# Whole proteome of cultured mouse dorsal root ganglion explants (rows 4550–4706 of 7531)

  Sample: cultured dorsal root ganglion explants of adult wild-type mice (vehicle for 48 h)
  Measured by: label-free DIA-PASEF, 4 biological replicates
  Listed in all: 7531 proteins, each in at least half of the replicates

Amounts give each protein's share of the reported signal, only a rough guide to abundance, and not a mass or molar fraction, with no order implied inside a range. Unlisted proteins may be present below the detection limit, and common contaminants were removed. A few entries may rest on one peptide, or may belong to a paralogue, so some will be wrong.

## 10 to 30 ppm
gene	protein
Abi2	Abl interactor 2
Adamts1	A disintegrin and metalloproteinase with thrombospondin motifs 1
Adgb	Androglobin
Adi1	Acireductone dioxygenase
Afap1l2	Actin filament-associated protein 1-like 2
Ago3	Protein argonaute-3
Aldh1l2	Mitochondrial 10-formyltetrahydrofolate dehydrogenase
Alg1	Chitobiosyldiphosphodolichol beta-mannosyltransferase
Alkbh3	Alpha-ketoglutarate-dependent dioxygenase alkB homolog 3
Anapc4	Anaphase-promoting complex subunit 4
Ankib1	Ankyrin repeat and IBR domain-containing protein 1
Ankle2	Ankyrin repeat and LEM domain-containing protein 2
Aqr	RNA helicase aquarius
Arid1a	AT-rich interactive domain-containing protein 1A
Arl5a	ADP-ribosylation factor-like protein 5A
Armcx2	Armadillo repeat-containing X-linked protein 2
Atrnl1	Attractin-like protein 1
Becn1	Beclin-1
Bmpr2	Bone morphogenetic protein receptor type-2
Bod1l	Biorientation of chromosomes in cell division protein 1-like 1
Brsk1	Serine/threonine-protein kinase BRSK1
Ccdc134	Coiled-coil domain-containing protein 134
Ccdc43	Coiled-coil domain-containing protein 43
Cd74	H-2 class II histocompatibility antigen gamma chain
Cdc16	Cell division cycle protein 16 homolog
Cetn2	Centrin-2
Chchd2	Coiled-coil-helix-coiled-coil-helix domain-containing protein 2
Cldn11	Claudin-11
Cldnd1	Claudin domain-containing protein 1
Cln5	Bis(monoacylglycero)phosphate synthase CLN5
Cnot2	CCR4-NOT transcription complex subunit 2
Commd4	COMM domain-containing protein 4
Coq4	Ubiquinone biosynthesis protein COQ4 homolog, mitochondrial
Csnk1e	Casein kinase I isoform epsilon
Custos	Protein CUSTOS
D17h6s53e	Uncharacterized protein C6orf47 homolog
D3Ertd751e	UPF0462 protein C4orf33 homolog
Ddx56	Probable ATP-dependent RNA helicase DDX56
Dicer1	Endoribonuclease Dicer
Dmac1	Distal membrane-arm assembly complex protein 1
Dph5	Diphthine methyl ester synthase
Edem3	ER degradation-enhancing alpha-mannosidase-like protein 3
Eef1akmt1	EEF1A lysine methyltransferase 1
Eif4e2	Eukaryotic translation initiation factor 4E type 2
Eif5a2	Eukaryotic translation initiation factor 5A-2
Elp4	Elongator complex protein 4
Eps8	Epidermal growth factor receptor kinase substrate 8
Exosc6	Exosome complex component MTR3
Fam3a	Protein FAM3A
Fbxl20	F-box/LRR-repeat protein 20
Fbxo45	F-box/SPRY domain-containing protein 1
Focad	Focadhesin
Galnt16	Polypeptide N-acetylgalactosaminyltransferase 16
Galnt5	Polypeptide N-acetylgalactosaminyltransferase 5
Gga2	ADP-ribosylation factor-binding protein GGA2
Glmn	Glomulin
Gnl3	Guanine nucleotide-binding protein-like 3
Gtf2b	Transcription initiation factor IIB
Hdac1	Histone deacetylase 1
Hkdc1	Hexokinase HKDC1
Ifi35	Interferon-induced 35 kDa protein homolog
Ilkap	Integrin-linked kinase-associated serine/threonine phosphatase 2C
Inpp5a	Inositol polyphosphate-5-phosphatase A
Inpp5b	Type II inositol 1,4,5-trisphosphate 5-phosphatase
Ints1	Integrator complex subunit 1
Isl2	Insulin gene enhancer protein ISL-2
Jph4	Junctophilin-4
Jtb	Protein JTB
Kcmf1	E3 ubiquitin-protein ligase KCMF1
Kiaa0319	Dyslexia-associated protein KIAA0319 homolog
Krr1	KRR1 small subunit processome component homolog
Las1l	Ribosomal biogenesis protein LAS1L
Limk1	LIM domain kinase 1
Lpgat1	Acyl-CoA:lysophosphatidylglycerol acyltransferase 1
Lrrc40	Leucine-rich repeat-containing protein 40
Mad2l1	Mitotic spindle assembly checkpoint protein MAD2A
Map2k6	Dual specificity mitogen-activated protein kinase kinase 6
Map3k5	Mitogen-activated protein kinase kinase kinase 5
Map4k5	Mitogen-activated protein kinase kinase kinase kinase 5
Mcpt3	Mast cell protease 3
Mfap2	Microfibrillar-associated protein 2
Morf4l2	Mortality factor 4-like protein 2
Mrm3	rRNA methyltransferase 3, mitochondrial
Mrps18b	Small ribosomal subunit protein mS40
Mtatp6	ATP synthase F(0) complex subunit a
Mtm1	Myotubularin
Myorg	Myogenesis-regulating glycosidase
Ndfip2	NEDD4 family-interacting protein 2
Nop10	H/ACA ribonucleoprotein complex subunit 3
Nrp2	Neuropilin-2
Ntan1	Protein N-terminal asparagine amidohydrolase
Nudt14	Uridine diphosphate glucose pyrophosphatase NUDT14
Nudt19	Acyl-coenzyme A diphosphatase NUDT19
Olfml2b	Olfactomedin-like protein 2B
Oscp1	Protein OSCP1
Osgep	tRNA N6-adenosine threonylcarbamoyltransferase
Padi2	Protein-arginine deiminase type-2
Palld	Palladin
Paox	Peroxisomal N(1)-acetyl-spermine/spermidine oxidase
Phax	Phosphorylated adapter RNA export protein
Pih1d1	PIH1 domain-containing protein 1
Plaat3	Phospholipase A and acyltransferase 3
Plekhf2	Pleckstrin homology domain-containing family F member 2
Ppip5k2	Inositol hexakisphosphate and diphosphoinositol-pentakisphosphate kinase 2
Prkci	Protein kinase C iota type
Prkd1	Serine/threonine-protein kinase D1
Pum3	Pumilio homolog 3
Qpctl	Glutaminyl-peptide cyclotransferase-like protein
Qsox2	Sulfhydryl oxidase 2
Rab27a	Ras-related protein Rab-27A
Rab39a	Ras-related protein Rab-39A
Raf1	RAF proto-oncogene serine/threonine-protein kinase
Ralyl	RNA-binding Raly-like protein
Rbm26	RNA-binding protein 26
Retreg3	Reticulophagy regulator 3
Rgs6	Regulator of G-protein signaling 6
Rmc1	Regulator of MON1-CCZ1 complex
Rnf25	E3 ubiquitin-protein ligase RNF25
Rwdd4	RWD domain-containing protein 4
Scn9a	Sodium channel protein type 9 subunit alpha
Scrn2	Secernin-2
Sema3b	Semaphorin-3B
Serping1	Plasma protease C1 inhibitor
Sgsm3	Small G protein signaling modulator 3
Sharpin	Sharpin
Shisa4	Protein shisa-4
Shroom3	Protein Shroom3
Slc39a10	Zinc transporter ZIP10
Smad4	Mothers against decapentaplegic homolog 4
Smarcal1	SWI/SNF-related matrix-associated actin-dependent regulator of chromatin subfamily A-like protein 1
Smarcd1	SWI/SNF-related matrix-associated actin-dependent regulator of chromatin subfamily D member 1
Smg9	Nonsense-mediated mRNA decay factor SMG9
Smpd4	Sphingomyelin phosphodiesterase 4
Snx16	Sorting nexin-16
Sphk2	Sphingosine kinase 2
Sv2b	Synaptic vesicle glycoprotein 2B
Tacc2	Transforming acidic coiled-coil-containing protein 2
Tbc1d13	TBC1 domain family member 13
Tbcel	Tubulin-specific chaperone cofactor E-like protein
Tcf25	Ribosome quality control complex subunit TCF25
Timm17a	Mitochondrial import inner membrane translocase subunit Tim17-A
Tk2	Thymidine kinase 2, mitochondrial
Tmem143	Transmembrane protein 143
Tmem175	Endosomal/lysosomal proton channel TMEM175
Tmem177	Transmembrane protein 177
Tmem192	Transmembrane protein 192
Tmem41a	Transmembrane protein 41A
Tsr1	Pre-rRNA-processing protein TSR1 homolog
Ttc4	Tetratricopeptide repeat protein 4
Ube2f	NEDD8-conjugating enzyme UBE2F
Ube2h	Ubiquitin-conjugating enzyme E2 H
Ubl7	Ubiquitin-like protein 7
Vwa7	von Willebrand factor A domain-containing protein 7
Xrn2	5'-3' exoribonuclease 2
Ylpm1	YLP motif-containing protein 1
Zdhhc3	Palmitoyltransferase ZDHHC3
Zfyve19	Abscission/NoCut checkpoint regulator